Schizosaccharomyces pombe Protein sey1 (sey1) [Q9UTE0]

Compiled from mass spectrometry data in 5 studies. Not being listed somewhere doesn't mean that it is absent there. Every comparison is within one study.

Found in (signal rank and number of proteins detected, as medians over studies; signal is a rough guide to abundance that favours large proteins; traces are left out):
- cultured cells	no. 580 of 2400 (4 studies, 390 to 820)

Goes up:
- fission yeast p41-nmt1:slp1 cells grown in EMM | thiamine (5 h, slp1 repression) vs 0 h | 1.5-fold (n=4)
- fission yeast p41-nmt1:slp1 cells grown in EMM | thiamine (6 h, slp1 repression) vs 0 h | 1.5-fold (n=4)
- Schizosaccharomyces pombe whole-cell lysates | phosphate-free medium for 8 h vs before starvation | 1.4-fold
- Schizosaccharomyces pombe whole-cell lysates | phosphate-free medium for 12 h vs before starvation | 1.4-fold
- Schizosaccharomyces pombe whole-cell lysates | phosphate-free medium for 24 h vs before starvation | 1.4-fold